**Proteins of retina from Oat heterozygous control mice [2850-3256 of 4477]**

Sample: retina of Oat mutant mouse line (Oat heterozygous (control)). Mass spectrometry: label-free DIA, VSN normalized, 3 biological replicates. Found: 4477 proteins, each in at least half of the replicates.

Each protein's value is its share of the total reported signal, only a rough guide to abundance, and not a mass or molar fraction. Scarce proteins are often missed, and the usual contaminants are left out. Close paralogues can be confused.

2850. Rab11fip5, Rab11 family-interacting protein 5; 13 ppm
2851. Enpp5, Ectonucleotide pyrophosphatase/phosphodiesterase family member 5; 13 ppm
2852. Smarcal1, SWI/SNF-related matrix-associated actin-dependent regulator of chromatin subfamily A-like protein 1; 13 ppm
2853. Rimoc1, RAB7A-interacting MON1-CCZ1 complex subunit 1; 13 ppm
2854. Rasgrf2, Ras-specific guanine nucleotide-releasing factor 2; 13 ppm
2855. Lman2l, VIP36-like protein; 13 ppm
2856. Rad21, Double-strand-break repair protein rad21 homolog; 13 ppm
2857. Mia2, Melanoma inhibitory activity protein 2; 13 ppm
2858. Rab5b, Ras-related protein Rab-5B; 13 ppm
2859. Fxn, Frataxin, mitochondrial; 13 ppm
2860. Bud31, Protein BUD31 homolog; 13 ppm
2861. Rexo2, Oligoribonuclease, mitochondrial; 13 ppm
2862. Sec24a, Protein transport protein Sec24A; 13 ppm
2863. Pbx1, Pre-B-cell leukemia transcription factor 1; 13 ppm
2864. Arhgap44, Rho GTPase-activating protein 44; 13 ppm
2865. Dcaf7, DDB1- and CUL4-associated factor 7; 13 ppm
2866. Polg2, DNA polymerase subunit gamma-2; 13 ppm
2867. Sephs1, Selenide, water dikinase 1; 13 ppm
2868. Thoc6, THO complex subunit 6 homolog; 13 ppm
2869. Dkc1, H/ACA ribonucleoprotein complex subunit DKC1; 13 ppm
2870. Rpl34, Large ribosomal subunit protein eL34; 13 ppm
2871. Fibp, Acidic fibroblast growth factor intracellular-binding protein; 13 ppm
2872. Gucy2c, Guanylyl cyclase C; 13 ppm
2873. Nelfa, Negative elongation factor A; 13 ppm
2874. Msmo1, Methylsterol monooxygenase 1; 13 ppm
2875. Gtf3c1, General transcription factor 3C polypeptide 1; 13 ppm
2876. Hirip3, HIRA-interacting protein 3; 13 ppm
2877. Mrps27, Small ribosomal subunit protein mS27; 13 ppm
2878. Lzic, Protein LZIC; 13 ppm
2879. Rexo4, RNA exonuclease 4; 13 ppm
2880. Krt18, Keratin, type I cytoskeletal 18; 13 ppm
2881. Dync2h1, Cytoplasmic dynein 2 heavy chain 1; 13 ppm
2882. Celf1, CUGBP Elav-like family member 1; 13 ppm
2883. Slc4a8, Electroneutral sodium bicarbonate exchanger 1; 13 ppm
2884. Zdhhc17, Palmitoyltransferase ZDHHC17; 13 ppm
2885. Kpna3, Importin subunit alpha-4; 13 ppm
2886. Vezf1, Vascular endothelial zinc finger 1; 13 ppm
2887. Tsen34, tRNA-splicing endonuclease subunit Sen34; 13 ppm
2888. Nhp2, H/ACA ribonucleoprotein complex subunit 2; 13 ppm
2889. Rpl28, Large ribosomal subunit protein eL28; 13 ppm
2890. Camsap1, Calmodulin-regulated spectrin-associated protein 1; 13 ppm
2891. Mast1, Microtubule-associated serine/threonine-protein kinase 1; 13 ppm
2892. Ngfr, Tumor necrosis factor receptor superfamily member 16; 13 ppm
2893. Itch, E3 ubiquitin-protein ligase Itchy; 13 ppm
2894. Ermp1, Endoplasmic reticulum metallopeptidase 1; 13 ppm
2895. Gmpr, GMP reductase 1; 13 ppm
2896. Tprkb, EKC/KEOPS complex subunit Tprkb; 13 ppm
2897. Rab27b, Ras-related protein Rab-27B; 13 ppm
2898. Serpina1d, Alpha-1-antitrypsin 1-4; 13 ppm
2899. Snx4, Sorting nexin-4; 13 ppm
2900. Akr1b7, Aldo-keto reductase family 1 member B7; 12 ppm
2901. Cnot7, CCR4-NOT transcription complex subunit 7; 12 ppm
2902. Pus1, Pseudouridylate synthase 1 homolog; 12 ppm
2903. Efr3b, Protein EFR3 homolog B; 12 ppm
2904. Tpbg, Trophoblast glycoprotein; 12 ppm
2905. Aktip, AKT-interacting protein; 12 ppm
2906. Igsf21, Immunoglobulin superfamily member 21; 12 ppm
2907. Dglucy, D-glutamate cyclase, mitochondrial; 12 ppm
2908. Zcchc17, Zinc finger CCHC domain-containing protein 17; 12 ppm
2909. Stk38l, Serine/threonine-protein kinase 38-like; 12 ppm
2910. Pigs, GPI-anchor transamidase component PIGS; 12 ppm
2911. Gtpbp4, GTP-binding protein 4; 12 ppm
2912. Egfr, Epidermal growth factor receptor; 12 ppm
2913. Urm1, Ubiquitin-related modifier 1; 12 ppm
2914. Arhgap26, Rho GTPase-activating protein 26; 12 ppm
2915. Rab2b, Ras-related protein Rab-2B; 12 ppm
2916. Gramd1b, Protein Aster-B; 12 ppm
2917. Rbm27, RNA-binding protein 27; 12 ppm
2918. Mab21l1, Putative nucleotidyltransferase MAB21L1; 12 ppm
2919. Cyria, CYFIP-related Rac1 interactor A; 12 ppm
2920. Fgg, Fibrinogen gamma chain; 12 ppm
2921. Dhrs4, Dehydrogenase/reductase SDR family member 4; 12 ppm
2922. Smap2, Stromal membrane-associated protein 2; 12 ppm
2923. Enpp4, Bis(5'-adenosyl)-triphosphatase enpp4; 12 ppm
2924. Arhgef9, Rho guanine nucleotide exchange factor 9; 12 ppm
2925. Thap11, THAP domain-containing protein 11; 12 ppm
2926. Man2c1, Alpha-mannosidase 2C1; 12 ppm
2927. Qrich1, Transcriptional regulator QRICH1; 12 ppm
2928. Phc2, Polyhomeotic-like protein 2; 12 ppm
2929. Ca8, Carbonic anhydrase-related protein; 12 ppm
2930. Clip2, CAP-Gly domain-containing linker protein 2; 12 ppm
2931. Cdc42ep1, Cdc42 effector protein 1; 12 ppm
2932. Lbr, Delta(14)-sterol reductase LBR; 12 ppm
2933. Bcl7b, B-cell CLL/lymphoma 7 protein family member B; 12 ppm
2934. Ctr9, RNA polymerase-associated protein CTR9 homolog; 12 ppm
2935. Pex19, Peroxisomal biogenesis factor 19; 12 ppm
2936. Nit1, Deaminated glutathione amidase; 12 ppm
2937. Dip2c, Disco-interacting protein 2 homolog C; 12 ppm
2938. Ncoa1, Nuclear receptor coactivator 1; 12 ppm
2939. Ctps1, CTP synthase 1; 12 ppm
2940. Rnf214, RING finger protein 214; 12 ppm
2941. Rnf40, E3 ubiquitin-protein ligase BRE1B; 12 ppm
2942. Ncstn, Nicastrin; 12 ppm
2943. Abcb8, Mitochondrial potassium channel ATP-binding subunit; 12 ppm
2944. Patz1, POZ (BTB) and AT hook-containing zinc finger 1; 12 ppm
2945. Timm29, Mitochondrial import inner membrane translocase subunit Tim29; 12 ppm
2946. Uckl1, Uridine-cytidine kinase-like 1; 12 ppm
2947. Cltrn, Collectrin; 12 ppm
2948. Atrx, Transcriptional regulator ATRX; 12 ppm
2949. Seh1l, Nucleoporin SEH1; 12 ppm
2950. Trafd1, TRAF-type zinc finger domain-containing protein 1; 12 ppm
2951. Tmed2, Transmembrane emp24 domain-containing protein 2; 12 ppm
2952. Atp2c1, Calcium-transporting ATPase type 2C member 1; 12 ppm
2953. Dtd2, D-aminoacyl-tRNA deacylase 2; 12 ppm
2954. Spcs1, Signal peptidase complex subunit 1; 12 ppm
2955. Anxa11, Annexin A11; 12 ppm
2956. Smpd3, Sphingomyelin phosphodiesterase 3; 12 ppm
2957. Eml4, Echinoderm microtubule-associated protein-like 4; 12 ppm
2958. Sap18, Histone deacetylase complex subunit SAP18; 12 ppm
2959. S100a1, Protein S100-A1; 12 ppm
2960. Acbd5, Acyl-CoA-binding domain-containing protein 5; 12 ppm
2961. Tmem126a, Transmembrane protein 126A; 12 ppm
2962. Vps37b, Vacuolar protein sorting-associated protein 37B; 12 ppm
2963. Phf3, PHD finger protein 3; 12 ppm
2964. Emd, Emerin; 12 ppm
2965. Trpm1, Transient receptor potential cation channel subfamily M member 1; 12 ppm
2966. Rbbp5, Retinoblastoma-binding protein 5; 12 ppm
2967. Git1, ARF GTPase-activating protein GIT1; 12 ppm
2968. Golga2, Golgin subfamily A member 2; 12 ppm
2969. Ggt1, Glutathione hydrolase 1 proenzyme; 12 ppm
2970. Chdh, Choline dehydrogenase, mitochondrial; 12 ppm
2971. Poldip2, Polymerase delta-interacting protein 2; 12 ppm
2972. Nxn, Nucleoredoxin; 12 ppm
2973. Fhod3, FH1/FH2 domain-containing protein 3; 12 ppm
2974. Maged1, Melanoma-associated antigen D1; 12 ppm
2975. Csnk1d, Casein kinase I isoform delta; 12 ppm
2976. Mark2, Serine/threonine-protein kinase MARK2; 12 ppm
2977. Pin1, Peptidyl-prolyl cis-trans isomerase NIMA-interacting 1; 12 ppm
2978. Ipo9, Importin-9; 12 ppm
2979. Ndufaf4, NADH dehydrogenase [ubiquinone] 1 alpha subcomplex assembly factor 4; 12 ppm
2980. Edc4, Enhancer of mRNA-decapping protein 4; 12 ppm
2981. Sh3bgrl2, SH3 domain-binding glutamic acid-rich-like protein 2; 12 ppm
2982. Mrrf, Ribosome-recycling factor, mitochondrial; 12 ppm
2983. Pabpc4, Polyadenylate-binding protein; 12 ppm
2984. Dnajc17, DnaJ homolog subfamily C member 17; 12 ppm
2985. Kiaa1549, UPF0606 protein KIAA1549; 12 ppm
2986. Aftph, Aftiphilin; 11 ppm
2987. Ptdss2, Phosphatidylserine synthase 2; 11 ppm
2988. Aldh16a1, Aldehyde dehydrogenase family 16 member A1; 11 ppm
2989. Tcp11l1, T-complex protein 11-like protein 1; 11 ppm
2990. Xrcc6, X-ray repair cross-complementing protein 6; 11 ppm
2991. Abcg2, Broad substrate specificity ATP-binding cassette transporter ABCG2; 11 ppm
2992. Rpl22l1, Ribosomal protein eL22-like 1; 11 ppm
2993. Ube4a, Ubiquitin conjugation factor E4 A; 11 ppm
2994. Cdv3, Protein CDV3; 11 ppm
2995. Clpx, ATP-dependent clpX-like chaperone, mitochondrial; 11 ppm
2996. Ptp4a1, Protein tyrosine phosphatase type IVA 1; 11 ppm
2997. Fam136a, Protein FAM136A; 11 ppm
2998. Sat2, Thialysine N-epsilon-acetyltransferase; 11 ppm
2999. Sptbn4, Spectrin beta chain; 11 ppm
3000. Ppp2r5a, Serine/threonine-protein phosphatase 2A 56 kDa regulatory subunit alpha isoform; 11 ppm
3001. Rfc2, Replication factor C subunit 2; 11 ppm
3002. Dtna, Dystrobrevin alpha; 11 ppm
3003. Mapk9, Mitogen-activated protein kinase 9; 11 ppm
3004. Grsf1, G-rich sequence factor 1; 11 ppm
3005. Skic2, Superkiller complex protein 2; 11 ppm
3006. Sf3b6, Splicing factor 3B subunit 6; 11 ppm
3007. Dcaf8, DDB1- and CUL4-associated factor 8; 11 ppm
3008. Ttc5, Tetratricopeptide repeat protein 5; 11 ppm
3009. Gabra3, Gamma-aminobutyric acid receptor subunit alpha-3; 11 ppm
3010. Chat, Choline O-acetyltransferase; 11 ppm
3011. Papss1, Bifunctional 3'-phosphoadenosine 5'-phosphosulfate synthase 1; 11 ppm
3012. Nipbl, Nipped-B-like protein; 11 ppm
3013. Gap43, Neuromodulin; 11 ppm
3014. Hspa13, Heat shock 70 kDa protein 13; 11 ppm
3015. Nckipsd, NCK-interacting protein with SH3 domain; 11 ppm
3016. Usp4, Ubiquitin carboxyl-terminal hydrolase 4; 11 ppm
3017. Rab13, Ras-related protein Rab-13; 11 ppm
3018. Tbl1x, F-box-like/WD repeat-containing protein TBL1X; 11 ppm
3019. Arhgef11, Rho guanine nucleotide exchange factor (GEF) 11; 11 ppm
3020. Rtf1, RNA polymerase-associated protein RTF1 homolog; 11 ppm
3021. Wdr26, WD repeat-containing protein 26; 11 ppm
3022. Nr2c2, Nuclear receptor subfamily 2 group C member 2; 11 ppm
3023. Fdxr, NADPH:adrenodoxin oxidoreductase, mitochondrial; 11 ppm
3024. Osbpl8, Oxysterol-binding protein-related protein 8; 11 ppm
3025. Pigk, GPI-anchor transamidase; 11 ppm
3026. Abca5, Cholesterol transporter ABCA5; 11 ppm
3027. Wdr11, WD repeat-containing protein 11; 11 ppm
3028. Mtres1, Mitochondrial transcription rescue factor 1; 11 ppm
3029. Slc12a9, Solute carrier family 12 member 9; 11 ppm
3030. Atpaf1, ATP synthase mitochondrial F1 complex assembly factor 1; 11 ppm
3031. Get1, Guided entry of tail-anchored proteins factor 1; 11 ppm
3032. Nelfb, Negative elongation factor B; 11 ppm
3033. Gtf3c5, General transcription factor 3C polypeptide 5; 11 ppm
3034. Ccdc88a, Girdin; 11 ppm
3035. Isca1, Iron-sulfur cluster assembly 1 homolog, mitochondrial; 11 ppm
3036. Src, Proto-oncogene tyrosine-protein kinase Src; 11 ppm
3037. Ahcyl1, S-adenosylhomocysteine hydrolase-like protein 1; 11 ppm
3038. Prkar1b, cAMP-dependent protein kinase type I-beta regulatory subunit; 11 ppm
3039. Ctu2, Cytoplasmic tRNA 2-thiolation protein 2; 11 ppm
3040. Hexim1, Protein HEXIM1; 11 ppm
3041. Nfyc, Nuclear transcription factor Y subunit gamma; 11 ppm
3042. Exosc4, Exosome complex component RRP41; 11 ppm
3043. Slc25a10, Mitochondrial dicarboxylate carrier; 11 ppm
3044. Cdc16, Cell division cycle protein 16 homolog; 11 ppm
3045. Kyat3, Kynurenine--oxoglutarate transaminase 3; 11 ppm
3046. Chid1, Chitinase domain-containing protein 1; 11 ppm
3047. Q80X32, UPF0461 protein C5orf24 homolog; 11 ppm
3048. Hm13, Signal peptide peptidase; 11 ppm
3049. Plekho2, Pleckstrin homology domain-containing family O member 2; 11 ppm
3050. Pcsk1n, ProSAAS; 11 ppm
3051. Epha4, Ephrin type-A receptor 4; 11 ppm
3052. Ccdc117, Coiled-coil domain-containing protein 117; 11 ppm
3053. Arfgef3, Brefeldin A-inhibited guanine nucleotide-exchange protein 3; 11 ppm
3054. Trio, Triple functional domain protein; 11 ppm
3055. Ntng1, Netrin-G1; 11 ppm
3056. Exosc2, Exosome complex component RRP4; 11 ppm
3057. Vps8, Vacuolar protein sorting-associated protein 8 homolog; 11 ppm
3058. Tmem14c, Transmembrane protein 14C; 11 ppm
3059. Npc1, NPC intracellular cholesterol transporter 1; 11 ppm
3060. Lnpep, Leucyl-cystinyl aminopeptidase; 11 ppm
3061. Fry, Protein furry homolog; 11 ppm
3062. Rab23, Ras-related protein Rab-23; 11 ppm
3063. Cntn4, Contactin-4; 11 ppm
3064. Mtcl1, Microtubule cross-linking factor 1; 11 ppm
3065. Phf1, PHD finger protein 1; 11 ppm
3066. Ttc38, Tetratricopeptide repeat protein 38; 11 ppm
3067. Snx18, Sorting nexin-18; 11 ppm
3068. Dpp7, Dipeptidyl peptidase 2; 11 ppm
3069. Pef1, Peflin; 11 ppm
3070. Zmynd8, Zinc finger, MYND-type-containing 8; 11 ppm
3071. Lemd3, Inner nuclear membrane protein Man1; 11 ppm
3072. Clybl, Citramalyl-CoA lyase, mitochondrial; 11 ppm
3073. Exoc3, Exocyst complex component 3; 11 ppm
3074. Rundc3a, RUN domain-containing protein 3A; 11 ppm
3075. Flot2, Flotillin-2; 11 ppm
3076. Hscb, Iron-sulfur cluster co-chaperone protein HscB; 11 ppm
3077. Chn1, N-chimaerin; 11 ppm
3078. Vps39, Vam6/Vps39-like protein; 11 ppm
3079. Kif1b, Kinesin-like protein KIF1B; 10 ppm
3080. Dkk3, Dickkopf-related protein 3; 10 ppm
3081. Dlgap4, Disks large-associated protein 4; 10 ppm
3082. Armc8, Armadillo repeat-containing protein 8; 10 ppm
3083. Nck1, SH2/SH3 adapter protein Nck1; 10 ppm
3084. Mbnl2, Muscleblind-like protein 2; 10 ppm
3085. Kirrel1, Kin of IRRE-like protein 1; 10 ppm
3086. Faah, Fatty-acid amide hydrolase 1; 10 ppm
3087. Phyhip, Phytanoyl-CoA hydroxylase-interacting protein; 10 ppm
3088. Cntnap1, Contactin-associated protein 1; 10 ppm
3089. Cstf1, Cleavage stimulation factor subunit 1; 10 ppm
3090. Eefsec, Selenocysteine-specific elongation factor; 10 ppm
3091. Gprasp2, G-protein coupled receptor-associated sorting protein 2; 10 ppm
3092. Vps16, Vacuolar protein sorting-associated protein 16 homolog; 10 ppm
3093. Bysl, Bystin; 10 ppm
3094. Gne, Bifunctional UDP-N-acetylglucosamine 2-epimerase/N-acetylmannosamine kinase; 10 ppm
3095. Adar, Double-stranded RNA-specific adenosine deaminase; 10 ppm
3096. Rbm17, Splicing factor 45; 10 ppm
3097. Akap10, A-kinase anchor protein 10, mitochondrial; 10 ppm
3098. Mrps9, Small ribosomal subunit protein uS9m; 10 ppm
3099. Frmd4a, FERM domain-containing protein 4A; 10 ppm
3100. Supv3l1, ATP-dependent RNA helicase SUPV3L1, mitochondrial; 10 ppm
3101. Csnk1g3, Casein kinase I isoform gamma-3; 10 ppm
3102. Cstf2, Cleavage stimulation factor subunit 2; 10 ppm
3103. Ptpn2, Tyrosine-protein phosphatase non-receptor type 2; 10 ppm
3104. Cnnm1, Metal transporter CNNM1; 10 ppm
3105. Hnrnph2, Heterogeneous nuclear ribonucleoprotein H2; 10 ppm
3106. Ints3, Integrator complex subunit 3; 10 ppm
3107. Mlycd, Malonyl-CoA decarboxylase, mitochondrial; 10 ppm
3108. Ephx1, Epoxide hydrolase 1; 10 ppm
3109. Ncoa2, Nuclear receptor coactivator 2; 10 ppm
3110. Aida, Axin interactor, dorsalization-associated protein; 10 ppm
3111. Birc6, Dual E2 ubiquitin-conjugating enzyme/E3 ubiquitin-protein ligase BIRC6; 10 ppm
3112. Vcpip1, Deubiquitinating protein VCPIP1; 10 ppm
3113. Pag1, Phosphoprotein associated with glycosphingolipid-enriched microdomains 1; 10 ppm
3114. Prkaa1, 5'-AMP-activated protein kinase catalytic subunit alpha-1; 10 ppm
3115. Parp3, Protein mono-ADP-ribosyltransferase PARP3; 10 ppm
3116. Naga, Alpha-N-acetylgalactosaminidase; 10 ppm
3117. Mug1, Murinoglobulin-1; 10 ppm
3118. Tssc4, U5 small nuclear ribonucleoprotein TSSC4; 10 ppm
3119. Pls1, Plastin-1; 10 ppm
3120. Tsc2, Tuberin; 10 ppm
3121. Prkg1, cGMP-dependent protein kinase 1; 10 ppm
3122. Pde1c, Dual specificity calcium/calmodulin-dependent 3',5'-cyclic nucleotide phosphodiesterase 1C; 10 ppm
3123. Rprd1a, Regulation of nuclear pre-mRNA domain-containing protein 1A; 10 ppm
3124. Naa35, N-alpha-acetyltransferase 35, NatC auxiliary subunit; 10 ppm
3125. Cfl2, Cofilin-2; 10 ppm
3126. Lactb2, Endoribonuclease LACTB2; 10 ppm
3127. Nfs1, Cysteine desulfurase; 10 ppm
3128. Apip, Methylthioribulose-1-phosphate dehydratase; 10 ppm
3129. Sirt5, NAD-dependent protein deacylase sirtuin-5, mitochondrial; 10 ppm
3130. Smpd4, Sphingomyelin phosphodiesterase 4; 10 ppm
3131. Ap3m1, AP-3 complex subunit mu-1; 10 ppm
3132. Rptor, Regulatory-associated protein of mTOR; 10 ppm
3133. Diablo, Diablo IAP-binding mitochondrial protein; 10 ppm
3134. Arl2, ADP-ribosylation factor-like protein 2; 10 ppm
3135. Ralb, Ras-related protein Ral-B; 10 ppm
3136. Cnpy3, Protein canopy homolog 3; 9.9 ppm
3137. Enah, Protein enabled homolog; 9.9 ppm
3138. Nfic, Nuclear factor 1 C-type; 9.9 ppm
3139. Uprt, Uracil phosphoribosyltransferase homolog; 9.9 ppm
3140. Arfgap3, ADP-ribosylation factor GTPase-activating protein 3; 9.9 ppm
3141. Wasf1, Actin-binding protein WASF1; 9.9 ppm
3142. Sri, Sorcin; 9.9 ppm
3143. Dnajc16, DnaJ homolog subfamily C member 16; 9.9 ppm
3144. Ranbp9, Ran-binding protein 9; 9.8 ppm
3145. Cbx5, Chromobox protein homolog 5; 9.8 ppm
3146. B9d1, B9 domain-containing protein 1; 9.8 ppm
3147. Rpl35, Large ribosomal subunit protein uL29; 9.8 ppm
3148. Nt5dc3, 5'-nucleotidase domain-containing protein 3; 9.8 ppm
3149. Tbc1d13, TBC1 domain family member 13; 9.8 ppm
3150. Npepl1, Probable aminopeptidase NPEPL1; 9.8 ppm
3151. Vrk3, Serine/threonine-protein kinase VRK3; 9.8 ppm
3152. Stk24, Serine/threonine-protein kinase 24; 9.8 ppm
3153. Dis3l2, DIS3-like exonuclease 2; 9.8 ppm
3154. Dhx8, ATP-dependent RNA helicase DHX8; 9.8 ppm
3155. Slc12a2, Solute carrier family 12 member 2; 9.8 ppm
3156. Gnpda1, Glucosamine-6-phosphate deaminase 1; 9.7 ppm
3157. Sec11c, Signal peptidase complex catalytic subunit SEC11C; 9.7 ppm
3158. Pcm1, Pericentriolar material 1 protein; 9.7 ppm
3159. Cadm4, Cell adhesion molecule 4; 9.7 ppm
3160. Arfip2, Arfaptin-2; 9.7 ppm
3161. Dnajb2, DnaJ homolog subfamily B member 2; 9.7 ppm
3162. Mrpl4, Large ribosomal subunit protein uL4m; 9.7 ppm
3163. Ppm1f, Protein phosphatase 1F; 9.7 ppm
3164. Armc1, Armadillo repeat-containing protein 1; 9.7 ppm
3165. Rsrc2, Arginine/serine-rich coiled-coil protein 2; 9.7 ppm
3166. Exosc1, Exosome complex component CSL4; 9.7 ppm
3167. Anks1a, Ankyrin repeat and SAM domain-containing protein 1A; 9.7 ppm
3168. Uros, Uroporphyrinogen-III synthase; 9.7 ppm
3169. Taf6l, TAF6-like RNA polymerase II p300/CBP-associated factor-associated factor 65 kDa subunit 6L; 9.7 ppm
3170. Pigu, GPI-anchor transamidase component PIGU; 9.7 ppm
3171. Kidins220, Kinase D-interacting substrate 220; 9.7 ppm
3172. Nefm, Neurofilament medium polypeptide; 9.6 ppm
3173. Qki, KH domain-containing RNA-binding protein QKI; 9.6 ppm
3174. Nrm, Nurim; 9.6 ppm
3175. Babam2, BRISC and BRCA1-A complex member 2; 9.5 ppm
3176. Men1, Menin; 9.5 ppm
3177. Fahd1, Oxaloacetate tautomerase FAHD1, mitochondrial; 9.5 ppm
3178. Rab24, Ras-related protein Rab-24; 9.5 ppm
3179. Sntb2, Beta-2-syntrophin; 9.5 ppm
3180. Cyp27a1, Sterol 26-hydroxylase, mitochondrial; 9.5 ppm
3181. Mrps7, Small ribosomal subunit protein uS7m; 9.5 ppm
3182. Kifap3, Kinesin-associated protein 3; 9.5 ppm
3183. Ksr1, Kinase suppressor of Ras 1; 9.5 ppm
3184. Mcfd2, Multiple coagulation factor deficiency protein 2 homolog; 9.5 ppm
3185. Ech1, Delta(3,5)-Delta(2,4)-dienoyl-CoA isomerase, mitochondrial; 9.4 ppm
3186. Lgals3, Galectin-3; 9.4 ppm
3187. Zc3hc1, Zinc finger C3HC-type protein 1; 9.4 ppm
3188. Stau1, Double-stranded RNA-binding protein Staufen homolog 1; 9.4 ppm
3189. Dag1, Dystroglycan 1; 9.4 ppm
3190. Eif2b3, Eukaryotic translation initiation factor 2B, subunit 3; 9.4 ppm
3191. Map2k4, Dual specificity mitogen-activated protein kinase kinase 4; 9.4 ppm
3192. Cpsf2, Cleavage and polyadenylation specificity factor subunit 2; 9.4 ppm
3193. Tbl1xr1, F-box-like/WD repeat-containing protein TBL1XR1; 9.4 ppm
3194. Dpp8, Dipeptidyl peptidase 8; 9.3 ppm
3195. Hmbs, Porphobilinogen deaminase; 9.3 ppm
3196. Iglon5, IgLON family member 5; 9.3 ppm
3197. Kdelr1, ER lumen protein-retaining receptor 1; 9.3 ppm
3198. Prkci, Protein kinase C iota type; 9.3 ppm
3199. Nup160, Nuclear pore complex protein Nup160; 9.3 ppm
3200. Fmr1, Fragile X messenger ribonucleoprotein 1; 9.3 ppm
3201. Gnl3, Guanine nucleotide-binding protein-like 3; 9.3 ppm
3202. Numbl, Numb-like protein; 9.3 ppm
3203. Cryzl2, Quinone oxidoreductase-like protein 2; 9.3 ppm
3204. Lamtor1, Ragulator complex protein LAMTOR1; 9.3 ppm
3205. Ercc4, DNA repair endonuclease XPF; 9.2 ppm
3206. Usp11, Ubiquitin carboxyl-terminal hydrolase 11; 9.2 ppm
3207. Dolpp1, Dolichyldiphosphatase 1; 9.2 ppm
3208. Gria2, Glutamate receptor 2; 9.2 ppm
3209. Mocs3, Adenylyltransferase and sulfurtransferase MOCS3; 9.2 ppm
3210. Ist1, IST1 homolog; 9.2 ppm
3211. Cpsf3, Cleavage and polyadenylation specificity factor subunit 3; 9.2 ppm
3212. Cpeb3, Cytoplasmic polyadenylation element-binding protein 3; 9.2 ppm
3213. Tk2, Thymidine kinase 2, mitochondrial; 9.1 ppm
3214. Rpl36a, Large ribosomal subunit protein eL42; 9.1 ppm
3215. Marcksl1, MARCKS-related protein; 9.1 ppm
3216. Rmdn1, Regulator of microtubule dynamics protein 1; 9.1 ppm
3217. Osbpl6, Oxysterol-binding protein-related protein 6; 9.1 ppm
3218. Taok3, Serine/threonine-protein kinase TAO3; 9.1 ppm
3219. Cryba4, Beta-crystallin A4; 9.1 ppm
3220. Akt3, RAC-gamma serine/threonine-protein kinase; 9.1 ppm
3221. Ppef2, Serine/threonine-protein phosphatase with EF-hands 2; 9.1 ppm
3222. Numb, Protein numb homolog; 9.1 ppm
3223. Usp8, Ubiquitin carboxyl-terminal hydrolase 8; 9.1 ppm
3224. Ppp1r12c, Protein phosphatase 1 regulatory subunit 12C; 9.1 ppm
3225. Mettl26, Methyltransferase-like 26; 9.1 ppm
3226. Ngly1, Peptide-N(4)-(N-acetyl-beta-glucosaminyl)asparagine amidase; 9.1 ppm
3227. Wdr82, WD repeat-containing protein 82; 9.1 ppm
3228. Serpina1b, Alpha-1-antitrypsin 1-2; 9 ppm
3229. Nt5c3a, Cytosolic 5'-nucleotidase 3A; 9 ppm
3230. Araf, Serine/threonine-protein kinase A-Raf; 9 ppm
3231. Osbpl2, Oxysterol-binding protein-related protein 2; 9 ppm
3232. Virma, Protein virilizer homolog; 9 ppm
3233. Magi1, Membrane-associated guanylate kinase, WW and PDZ domain-containing protein 1; 9 ppm
3234. Zbtb7a, Zinc finger and BTB domain-containing protein 7A; 9 ppm
3235. Vps33b, Vacuolar protein sorting-associated protein 33B; 9 ppm
3236. Yif1b, Protein YIF1B; 9 ppm
3237. Commd3, COMM domain-containing protein 3; 9 ppm
3238. Sipa1l3, Signal-induced proliferation-associated 1-like protein 3; 9 ppm
3239. Slc25a31, ADP/ATP translocase 4; 9 ppm
3240. Dst, Dystonin; 9 ppm
3241. Phyh, Phytanoyl-CoA dioxygenase, peroxisomal; 8.9 ppm
3242. Znf24, Zinc finger protein 24; 8.9 ppm
3243. Mcat, Malonyl-CoA-acyl carrier protein transacylase, mitochondrial; 8.9 ppm
3244. Hars2, Histidine--tRNA ligase, mitochondrial; 8.9 ppm
3245. Znf219, Zinc finger protein 219; 8.9 ppm
3246. Pik3r4, Phosphoinositide 3-kinase regulatory subunit 4; 8.9 ppm
3247. Ccdc124, Coiled-coil domain-containing protein 124; 8.9 ppm
3248. Rnf170, E3 ubiquitin-protein ligase RNF170; 8.9 ppm
3249. Plin3, Perilipin-3; 8.8 ppm
3250. Ubxn7, UBX domain-containing protein 7; 8.8 ppm
3251. Tmem160, Transmembrane protein 160; 8.8 ppm
3252. Ufsp2, Ufm1-specific protease 2; 8.8 ppm
3253. Aatf, Protein AATF; 8.8 ppm
3254. Tomm5, Mitochondrial import receptor subunit TOM5 homolog; 8.8 ppm
3255. Elp4, Elongator complex protein 4; 8.8 ppm
3256. Wapl, Wings apart-like protein homolog; 8.7 ppm